**SEC62 Translocation protein SEC62, Gallus gallus**

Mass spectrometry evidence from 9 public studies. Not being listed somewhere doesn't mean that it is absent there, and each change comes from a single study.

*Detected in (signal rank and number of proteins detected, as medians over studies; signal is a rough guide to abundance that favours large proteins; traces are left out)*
- embryonic fibroblasts  #500 of 2300 (1 study)
- DF-1 cells  #1100 of 2800 (1 study)
- DF-1 cells (Gallus gallus with Infectious bursal disease virus)  #1100 of 2900 (1 study)
- bursa of Fabricius (Gallus gallus with Reticuloendotheliosis virus)  #1700 of 5600 (1 study)
- DT40 cells  #2300 of 5100 (2 studies, 1900 to 2700)
- liver  #2700 of 5300 (1 study)
- midbrain  #3300 of 5800 (1 study)
- brain  #3700 of 6300 (1 study)

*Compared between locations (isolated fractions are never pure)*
- Gallus gallus embryo cells; migrasomes (collagen) vs cell body: 5.1x higher (n=3)
- Gallus gallus embryo cells; migrasomes (trypsin) vs cell body: 4.3x higher (n=2)